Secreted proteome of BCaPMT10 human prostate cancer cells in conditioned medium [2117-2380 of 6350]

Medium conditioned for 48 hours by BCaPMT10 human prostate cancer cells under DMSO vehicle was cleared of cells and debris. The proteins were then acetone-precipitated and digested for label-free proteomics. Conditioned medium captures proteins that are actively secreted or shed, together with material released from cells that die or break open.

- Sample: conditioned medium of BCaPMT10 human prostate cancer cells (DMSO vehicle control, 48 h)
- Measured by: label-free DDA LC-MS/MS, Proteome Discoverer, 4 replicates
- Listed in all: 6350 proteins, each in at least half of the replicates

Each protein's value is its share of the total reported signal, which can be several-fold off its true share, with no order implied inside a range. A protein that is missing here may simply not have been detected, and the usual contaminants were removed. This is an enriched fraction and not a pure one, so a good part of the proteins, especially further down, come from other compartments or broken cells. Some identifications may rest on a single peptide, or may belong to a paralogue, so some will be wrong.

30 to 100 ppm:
- ABHD10 [Q9NUJ1]; annotated in: mitochondrion
- ACOT13 [Q9NPJ3]; annotated in: cytoplasm and cytosol
- ACTR3B [Q9P1U1]; annotated in: cytoplasm and cytoskeleton
- ADSL [P30566]
- AFG1L [Q8WV93]; annotated in: mitochondrion
- AKAP12 [Q02952]; annotated in: cytoplasm and cell cortex
- ANKRD26 [Q9UPS8]
- ATP6V0D1 [P61421]; annotated in: membrane and lysosome
- BTD [P43251]; annotated in: secreted and extracellular space
- CAB39 [Q9Y376]; annotated in: cytoplasm
- CARM1 [Q86X55]; annotated in: nucleus and cytoplasm
- CDO1 [Q16878]
- CHST14 [Q8NCH0]; annotated in: Golgi
- CORO6 [Q6QEF8]
- CRYZ [Q08257]; annotated in: cytoplasm
- CSTF1 [Q05048]; annotated in: nucleus
- DECR1 [Q16698]; annotated in: mitochondrion
- DNAJC7 [Q99615]; annotated in: cytoplasm and nucleus
- DRG1 [Q9Y295]; annotated in: nucleus and cytoplasm
- EDIL3 [O43854]; annotated in: secreted
- EPB41L1 [Q9H4G0]; annotated in: cytoplasm and cytoskeleton
- EVPL [Q92817]; annotated in: cell junction and desmosome
- EXTL2 [Q9UBQ6]; annotated in: endoplasmic reticulum and secreted
- FAM120A [Q9NZB2]; annotated in: cytoplasm and cell membrane
- FAM50A [Q14320]; annotated in: nucleus
- FHL2 [Q14192]; annotated in: cytoplasm and nucleus
- FRMPD3 [Q5JV73]
- GCC2 [Q8IWJ2]; annotated in: cytoplasm and Golgi
- GCSH [P23434]; annotated in: mitochondrion
- IDH3G [P51553]; annotated in: mitochondrion
- IL1RAP [Q9NPH3]; annotated in: cell membrane and secreted
- IQCA1 [Q86XH1]; annotated in: cytoplasm and cytoskeleton
- ITPA [Q9BY32]; annotated in: cytoplasm
- KIFBP [Q96EK5]; annotated in: cytoplasm and cytoskeleton
- KMT2C [Q8NEZ4]; annotated in: nucleus
- LENG9 [Q96B70]
- LSM4 [Q9Y4Z0]; annotated in: nucleus
- LYPD3 [O95274]; annotated in: cell membrane
- MGAT1 [P26572]; annotated in: Golgi and cytoplasm
- MMP11 [P24347]; annotated in: secreted and extracellular space
- MOV10 [Q9HCE1]; annotated in: cytoplasm and p-body
- MRPL44 [Q9H9J2]; annotated in: mitochondrion
- NAA50 [Q9GZZ1]; annotated in: cytoplasm and nucleus
- NIPAL4 [Q0D2K0]; annotated in: cell membrane
- NMT1 [P30419]; annotated in: cytoplasm and cytosol
- NOC2L [Q9Y3T9]; annotated in: nucleus and nucleoplasm
- NPLOC4 [Q8TAT6]; annotated in: cytoplasm and cytosol
- NSL1 [Q96IY1]; annotated in: nucleus and chromosome
- PABPC5 [Q96DU9]; annotated in: cytoplasm and mitochondrion
- PAFAH1B3 [Q15102]; annotated in: cytoplasm
- PCSK1 [P29120]; annotated in: cytoplasmic vesicle and secretory vesicle
- PDAP1 [Q13442]
- PDE4DIP [Q5VU43]; annotated in: Golgi and cytoplasm
- PPIL1 [Q9Y3C6]; annotated in: nucleus
- PREB [Q9HCU5]; annotated in: endoplasmic reticulum and nucleus
- PRTFDC1 [Q9NRG1]
- QPCT [Q16769]; annotated in: secreted
- RFC5 [P40937]; annotated in: nucleus
- RFX8 [Q6ZV50]; annotated in: nucleus
- RO60 [P10155]; annotated in: cytoplasm
- RPA3 [P35244]; annotated in: nucleus
- SEMA5B [Q9P283]; annotated in: membrane
- SF3B4 [Q15427]; annotated in: nucleus
- SNRNP40 [Q96DI7]; annotated in: nucleus
- SNX2 [O60749]; annotated in: early endosome membrane and cell projection
- SNX4 [O95219]; annotated in: early endosome membrane
- SPTLC1 [O15269]; annotated in: endoplasmic reticulum
- SRM [P19623]
- SUMO1P1 [G2XKQ0]; annotated in: nucleus
- SZRD1 [Q7Z422]
- TJP1 [Q07157]; annotated in: cell membrane and cell junction
- TMEM214 [Q6NUQ4]; annotated in: endoplasmic reticulum
- TMEM25 [Q86YD3]; annotated in: cell membrane and secreted
- TMX3 [Q96JJ7]; annotated in: endoplasmic reticulum
- TOP2B [Q02880]; annotated in: nucleus and nucleolus
- TPM1 [P09493]; annotated in: cytoplasm and cytoskeleton
- TPP2 [P29144]; annotated in: cytoplasm and nucleus
- TPX2 [Q9ULW0]; annotated in: nucleus and cytoplasm
- UBE2M [P61081]
- UMPS [P11172]
- USE1 [Q9NZ43]; annotated in: endoplasmic reticulum
- VAMP5 [O95183]; annotated in: cell membrane and endomembrane system
- WDR43 [Q15061]; annotated in: nucleus and nucleolus
- ZC3H14 [Q6PJT7]; annotated in: nucleus and cytoplasm
- ZC3H15 [Q8WU90]; annotated in: cytoplasm and nucleus

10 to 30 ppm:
- AATF [Q9NY61]; annotated in: nucleus and nucleolus
- ALDH6A1 [Q02252]; annotated in: mitochondrion
- ALG13 [Q9NP73]; annotated in: endoplasmic reticulum
- ANGPT1 [Q15389]; annotated in: secreted
- ANKRD17 [O75179]; annotated in: cytoplasm and nucleus
- AP2M1 [Q96CW1]; annotated in: cell membrane and membrane
- AP3B1 [O00203]; annotated in: cytoplasmic vesicle and clathrin-coated vesicle membrane
- APH1A [Q96BI3]; annotated in: endoplasmic reticulum and Golgi
- APPL2 [Q8NEU8]; annotated in: early endosome membrane and nucleus
- ATP5F1D [P30049]; annotated in: mitochondrion
- ATP5ME [P56385]; annotated in: mitochondrion
- ATP6V1C1 [P21283]; annotated in: cytoplasmic vesicle and secretory vesicle
- ATXN2 [Q99700]; annotated in: cytoplasm
- BCAT1 [P54687]; annotated in: cytoplasm
- BDH1 [Q02338]; annotated in: mitochondrion
- BMP1 [P13497]; annotated in: Golgi and secreted
- BMS1 [Q14692]; annotated in: nucleus and nucleolus
- CAP2 [P40123]; annotated in: cell membrane
- CASP8 [Q14790]; annotated in: cytoplasm and nucleus
- CCDC175 [P0C221]
- CCDC6 [Q16204]; annotated in: cytoplasm and cytoskeleton
- CDH4 [P55283]; annotated in: cell membrane
- CDK4 [P11802]; annotated in: cytoplasm and nucleus
- CELSR3 [Q9NYQ7]; annotated in: cell membrane
- CHLSN [Q9BRJ6]; annotated in: secreted
- CISD2 [Q8N5K1]; annotated in: endoplasmic reticulum and mitochondrion
- CLPTM1 [O96005]; annotated in: membrane
- CLUH [O75153]; annotated in: cytoplasm and cytoplasmic granule
- CMC4 [P56277]; annotated in: mitochondrion
- CPSF6 [Q16630]; annotated in: nucleus and nucleoplasm
- CREBZF [Q9NS37]; annotated in: nucleus
- CRYBG1 [Q9Y4K1]
- CTSK [P43235]; annotated in: lysosome and secreted
- CYB5B [O43169]; annotated in: mitochondrion
- CYB5R3 [P00387]; annotated in: endoplasmic reticulum and mitochondrion
- CZIB [Q9NWV4]
- DDX23 [Q9BUQ8]; annotated in: nucleus and chromosome
- DHFR [P00374]; annotated in: mitochondrion and cytoplasm
- DRAP1 [Q14919]; annotated in: nucleus
- DTYMK [P23919]
- EFCAB13 [Q8IY85]
- EFNA5 [P52803]; annotated in: cell membrane and membrane
- EML4 [Q9HC35]; annotated in: cytoplasm and cytoskeleton
- EPDR1 [Q9UM22]; annotated in: lysosome and secreted
- ERMP1 [Q7Z2K6]; annotated in: endoplasmic reticulum
- ESRP1 [Q6NXG1]; annotated in: nucleus
- FABP4 [P15090]; annotated in: cytoplasm and nucleus
- FAM83F [Q8NEG4]; annotated in: cell membrane
- FBXO16 [Q8IX29]
- FGFR2 [P21802]; annotated in: cell membrane and Golgi
- FRK [P42685]; annotated in: cytoplasm and nucleus
- FRMPD1 [Q5SYB0]; annotated in: cytoplasm and cytosol
- FUT10 [Q6P4F1]; annotated in: endoplasmic reticulum and Golgi
- GEMIN5 [Q8TEQ6]; annotated in: nucleus and nucleoplasm
- GLB1 [P16278]; annotated in: lysosome and cytoplasm
- GMFB [P60983]
- GON7 [Q9BXV9]; annotated in: nucleus
- GPHN [Q9NQX3]; annotated in: postsynaptic cell membrane and cell membrane
- GPRASP2 [Q96D09]
- GPX4 [P36969]; annotated in: mitochondrion and cytoplasm
- GRK2 [P25098]; annotated in: cytoplasm and cell membrane
- GRWD1 [Q9BQ67]; annotated in: nucleus and nucleolus
- GTPBP4 [Q9BZE4]; annotated in: nucleus and nucleolus
- HELLS [Q9NRZ9]; annotated in: nucleus
- HMGCS2 [P54868]; annotated in: mitochondrion
- HOOK3 [Q86VS8]; annotated in: cytoplasm and cytoskeleton
- HS6ST3 [Q8IZP7]; annotated in: membrane
- HSBP1 [O75506]; annotated in: nucleus
- HSD17B12 [Q53GQ0]; annotated in: endoplasmic reticulum
- HSPA4L [O95757]; annotated in: cytoplasm and nucleus
- IL1RL1 [Q01638]; annotated in: cell membrane and secreted
- IMPA1 [P29218]; annotated in: cytoplasm
- INF2 [Q27J81]; annotated in: cytoplasm and perinuclear region
- IPO9 [Q96P70]; annotated in: cytoplasm and nucleus
- ISCA2 [Q86U28]; annotated in: mitochondrion
- ITPR1 [Q14643]; annotated in: endoplasmic reticulum and cytoplasmic vesicle
- KMT2B [Q9UMN6]; annotated in: nucleus
- KRT20 [P35900]; annotated in: cytoplasm
- LAMA2 [P24043]; annotated in: secreted and extracellular space
- LAMC3 [Q9Y6N6]; annotated in: secreted and extracellular space
- LCT [P09848]; annotated in: apical cell membrane
- LRRFIP1 [Q32MZ4]; annotated in: nucleus and cytoplasm
- LUC7L3 [O95232]; annotated in: nucleus
- MAN1A1 [P33908]; annotated in: Golgi
- MARK2 [Q7KZI7]; annotated in: cell membrane and cytoplasm
- MCTS1 [Q9ULC4]; annotated in: cytoplasm
- MGLL [Q99685]; annotated in: cytoplasm and cytosol
- MGST1 [P10620]; annotated in: endoplasmic reticulum and mitochondrion
- MORC4 [Q8TE76]; annotated in: nucleus
- MRPL24 [Q96A35]; annotated in: mitochondrion
- MRPL38 [Q96DV4]; annotated in: mitochondrion
- MRPL48 [Q96GC5]; annotated in: mitochondrion
- MRPS23 [Q9Y3D9]; annotated in: mitochondrion
- MSH2 [P43246]; annotated in: nucleus and chromosome
- MSH5 [O43196]
- MTCH2 [Q9Y6C9]; annotated in: mitochondrion
- MYG1 [Q9HB07]; annotated in: nucleus and nucleoplasm
- MYL3 [P08590]
- NDUFA8 [P51970]; annotated in: mitochondrion
- NDUFB11 [Q9NX14]; annotated in: mitochondrion
- NFKBIL1 [Q9UBC1]; annotated in: nucleus
- NGF [P01138]; annotated in: secreted and endosome lumen
- NIFK [Q9BYG3]; annotated in: nucleus and nucleolus
- NIPBL [Q6KC79]; annotated in: nucleus and chromosome
- NNT [Q13423]; annotated in: mitochondrion
- NPTXR [O95502]; annotated in: membrane
- NUP54 [Q7Z3B4]; annotated in: nucleus and nuclear pore complex
- OCIAD1 [Q9NX40]; annotated in: endosome
- OGA [O60502]; annotated in: nucleus and cytoplasm
- PDLIM7 [Q9NR12]; annotated in: cytoplasm and cytoskeleton
- PFAS [O15067]; annotated in: cytoplasm
- PFDN4 [Q9NQP4]; annotated in: nucleus and cytoplasm
- PFKL [P17858]; annotated in: cytoplasm
- PHRF1 [Q9P1Y6]
- PIK3C3 [Q8NEB9]; annotated in: midbody and late endosome
- PIPOX [Q9P0Z9]; annotated in: peroxisome
- PKN2 [Q16513]; annotated in: cytoplasm and nucleus
- PMM1 [Q92871]; annotated in: cytoplasm
- POLD1 [P28340]; annotated in: nucleus
- PPM1A [P35813]; annotated in: nucleus and cytoplasm
- PRPF39 [Q86UA1]; annotated in: nucleus
- PYCR3 [Q53H96]; annotated in: cytoplasm
- RAB3D [O95716]; annotated in: cell membrane
- RAB8A [P61006]; annotated in: cell membrane and Golgi
- RABL3 [Q5HYI8]
- RAP2A [P10114]; annotated in: midbody and cell projection
- RASGRP4 [Q8TDF6]; annotated in: cytoplasm and cell membrane
- RBM26 [Q5T8P6]
- RCOR3 [Q9P2K3]; annotated in: nucleus
- RDH11 [Q8TC12]; annotated in: endoplasmic reticulum
- RIN2 [Q8WYP3]; annotated in: cytoplasm
- RMDN1 [Q96DB5]; annotated in: cytoplasm and cytoskeleton
- RNASE4 [P34096]; annotated in: secreted
- RPL39P5 [Q59GN2]
- RUNDC3A [Q59EK9]
- SEC11A [P67812]; annotated in: endoplasmic reticulum
- SEC23IP [Q9Y6Y8]; annotated in: cytoplasmic vesicle and copii-coated vesicle membrane
- SEC24C [P53992]; annotated in: cytoplasmic vesicle and copii-coated vesicle membrane
- SEC61B [P60468]; annotated in: endoplasmic reticulum
- SEPTIN10 [Q9P0V9]; annotated in: cytoplasm and cytoskeleton
- SIPA1 [Q96FS4]; annotated in: nucleus and cytoplasm
- SLC25A1 [P53007]; annotated in: mitochondrion
- SLC27A2 [O14975]; annotated in: endoplasmic reticulum and peroxisome
- SLIRP [Q9GZT3]; annotated in: mitochondrion and nucleus
- SMAP [O00193]
- SMARCA1 [P28370]; annotated in: nucleus and chromosome
- SMS [P52788]
- SNX3 [O60493]; annotated in: early endosome and cytoplasmic vesicle
- SPR [P35270]; annotated in: cytoplasm
- SPTLC2 [O15270]; annotated in: endoplasmic reticulum
- SRSF5 [Q13243]; annotated in: nucleus
- STAG2 [Q8N3U4]; annotated in: nucleus and chromosome
- STAT3 [P40763]; annotated in: cytoplasm and nucleus
- TAAR1 [Q96RJ0]; annotated in: endomembrane system and endoplasmic reticulum
- TAGAP [Q8N103]
- TARS3 [A2RTX5]; annotated in: cytoplasm and nucleus
- TBL1XR1 [Q9BZK7]; annotated in: nucleus
- TIMM13 [Q9Y5L4]; annotated in: mitochondrion
- TMCO1 [Q9UM00]; annotated in: endoplasmic reticulum and Golgi
- TMCO5B [A8MYB1]; annotated in: membrane
- TMED5 [Q9Y3A6]; annotated in: endoplasmic reticulum and Golgi
- TMED7 [Q9Y3B3]; annotated in: endoplasmic reticulum and Golgi
- TOR1AIP2 [Q8NFQ8]; annotated in: endoplasmic reticulum and nucleus
- TRA2A [Q13595]; annotated in: nucleus
- TSN [Q15631]; annotated in: cytoplasm and nucleus
- TSPAN6 [O43657]; annotated in: membrane
- UACA [Q9BZF9]; annotated in: nucleus and cytoplasm
- UBA6 [A0AVT1]
- UBR5 [O95071]; annotated in: nucleus and cytoplasm
- UBTF [P17480]; annotated in: nucleus and nucleolus
- UBXN2A [P68543]; annotated in: Golgi and endoplasmic reticulum
- UCHL5 [Q9Y5K5]; annotated in: cytoplasm and nucleus
- UGT1A6 [P19224]; annotated in: microsome and endoplasmic reticulum
- UNC45A [Q9H3U1]; annotated in: cytoplasm and perinuclear region
- UPF2 [Q9HAU5]; annotated in: cytoplasm and perinuclear region
- UTP4 [Q969X6]; annotated in: nucleus and nucleolus
- WDR7 [Q9Y4E6]
- ZNF777 [Q9ULD5]; annotated in: nucleus
- ZNF800 [Q2TB10]; annotated in: nucleus